# Dmel\CG7430 (Dihydrolipoyl dehydrogenase), Drosophila melanogaster

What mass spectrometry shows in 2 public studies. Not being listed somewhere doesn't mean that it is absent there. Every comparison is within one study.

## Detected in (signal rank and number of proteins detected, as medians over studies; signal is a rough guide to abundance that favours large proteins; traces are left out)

- midgut [rank 100 of 1400 (1 study)]
- trachea [rank 210 of 700 (1 study)]

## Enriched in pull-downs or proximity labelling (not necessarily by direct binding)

- NeutrAvidin pull-downs of biotinylated proteins from fat body of Drosophila melanogaster larvae 6 h after wing imaginal disc ablation; Golgi Mgat2-TurboID vs cytosolic V5-TurboID labeling: 2.4x (n=3)